Title: CYCS – Cytochrome c in Sus scrofa

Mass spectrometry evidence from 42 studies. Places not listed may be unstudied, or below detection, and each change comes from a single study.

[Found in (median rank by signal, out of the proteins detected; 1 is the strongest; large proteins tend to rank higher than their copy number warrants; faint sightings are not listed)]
• heart [rank 47 of 1700 (3 studies, 43 to 94)]
• sperm [rank 47 of 1700 (1 study)]
• heart left ventricle [rank 62 of 2400 (2 studies, 39 to 84)]
• longissimus dorsi muscle [rank 95 of 5100 (1 study)]
• oocytes [rank 76 of 1700 (1 study)]
• sperm [rank 78 of 1500 (2 studies, 45 to 110)]
• heart [rank 100 of 1400 (1 study)]
• retina [rank 80 of 630 (2 studies, 78 to 83)]
• skeletal muscle (thigh) [rank 160 of 1700 (1 study)]
• skeletal muscle (upper arm) [rank 160 of 1600 (1 study)]
• jejunum [rank 140 of 1300 (1 study)]
• skeletal muscle [rank 170 of 1800 (4 studies, 130 to 230)]
• triceps brachii muscle [rank 130 of 950 (1 study)]
• biceps femoris muscle [rank 140 of 910 (1 study)]
• cecum [rank 280 of 3500 (1 study)]
• jejunum (Sus scrofa domesticus with Porcine epidemic diarrhea virus) [rank 180 of 1300 (1 study)]
• vocal fold [rank 210 of 1600 (1 study)]
• cerebral cortex [rank 360 of 4600 (1 study)]
• ileum [rank 390 of 3300 (1 study)]
• pancreas [rank 600 of 6500 (2 studies, 580 to 610)]
• proximal colon [rank 470 of 3500 (1 study)]
• monocyte-derived macrophages [rank 110 of 170 (1 study)]
• glomerulus [rank 310 of 1400 (1 study)]
• monocyte-derived macrophages (Sus scrofa with Suid alphaherpesvirus 1) [rank 130 of 200 (1 study)]
• fermented sausage (Sus scrofa with Lactococcus lactis) [rank 420 of 1900 (1 study)]
• caudate nucleus [rank 720 of 5100 (1 study)]
• monocyte-derived macrophages (Sus scrofa with African swine fever virus) [rank 170 of 270 (1 study)]
• WSL cells [rank 640 of 3300 (2 studies, 580 to 690)]
• lung [rank 730 of 4200 (2 studies, 700 to 760)]
• distal colon [rank 770 of 3200 (1 study)]
• IPEC-J2 cells (Sus scrofa with Salmonella enterica) [rank 640 of 2100 (1 study)]
• pancreatic ductal organoids [rank 1300 of 8300 (1 study)]
• liver [rank 690 of 1900 (1 study)]
• peripheral blood mononuclear cells [rank 860 of 2800 (1 study)]
• endometrium [rank 1200 of 5100 (1 study)]
• stomach fundus [rank 870 of 2400 (1 study)]
• lung lower lobe [rank 1100 of 3200 (1 study)]
• IPEC-J2 cells [rank 860 of 2000 (1 study)]
• lung upper lobe [rank 1000 of 2900 (1 study)]
• small intestine submucosa [rank 710 of 1300 (1 study)]
• airway leukocytes [rank 980 of 2400 (1 study)]
• muscle satellite cells [rank 1000 of 2700 (1 study)]
• jejunum [rank 1200 of 3500 (1 study)]
• pituitary gland [rank 1800 of 6400 (1 study)]
• adenohypophysis [rank 1200 of 2600 (1 study)]
• liver [rank 970 of 1500 (1 study)]
• stomach pylorus [rank 1400 of 3000 (1 study)]
• kidney [rank 1500 of 3300 (1 study)]
• artery [rank 1300 of 2100 (1 study)]
• duodenum [rank 2100 of 3500 (1 study)]

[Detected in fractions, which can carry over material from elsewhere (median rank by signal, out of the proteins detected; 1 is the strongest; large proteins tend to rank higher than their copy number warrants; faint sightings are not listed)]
• gastric parietal cells, tubulovesicles [rank 74 of 2400 (1 study)]
• stomach, decellularized extracellular matrix [rank 46 of 310 (1 study)]
• gastric parietal cells, stimulation-associated vesicles [rank 140 of 2400 (1 study)]

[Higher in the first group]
• GHR knockout vs wild type, in adenohypophysis of 6-month-old pigs: 1.5-fold (n=4)
• abdominal sepsis with early APRV vs sham laparotomy, in blood plasma of female Yorkshire pigs depleted of abundant proteins, 36 h into the experiment: 2.6-fold (n=4)

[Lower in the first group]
• Duchenne muscular dystrophy model (DMD exon 52 deletion) vs wild type, in skeletal muscle (tibialis cranialis) of 3.5-month-old pigs: 2.6-fold (n=3)

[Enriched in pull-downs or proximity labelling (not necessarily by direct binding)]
• GFP-BANF1 pull-down vs GFP alone, mock-infected, in anti-GFP pull-downs from wild boar lung-derived WSL cells: 4.5-fold (n=3)